Drosophila melanogaster KLHL18 – Kelch-like protein diablo

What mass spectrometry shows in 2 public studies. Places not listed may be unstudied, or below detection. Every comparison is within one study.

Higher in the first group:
Lsp2 knockdown vs control — Drosophila melanogaster prepupae — 1.6x (n=6)

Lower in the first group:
POLγ exonuclease-deficient mtDNA mutator vs tamas wild-type control — fat body of third instar Drosophila melanogaster larvae — 1.7x (n=4)
POLγ exonuclease-deficient mtDNA mutator vs tamas wild-type control — whole third instar Drosophila melanogaster larvae — 1.7x (n=4)